== SLC32A1 – Vesicular inhibitory amino acid transporter in Macaca fascicularis [Q95KE2] ==

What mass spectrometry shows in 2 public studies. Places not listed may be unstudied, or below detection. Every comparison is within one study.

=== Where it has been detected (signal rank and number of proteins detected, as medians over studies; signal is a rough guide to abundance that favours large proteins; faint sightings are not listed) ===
- spinal cord: rank 1200 of 5200 (1 study)
- cerebral cortex: rank 1700 of 5300 (1 study)

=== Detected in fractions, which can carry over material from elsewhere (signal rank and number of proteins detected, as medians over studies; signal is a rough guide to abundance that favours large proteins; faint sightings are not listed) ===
- cerebral cortex, synaptosomes: rank 880 of 7900 (1 study)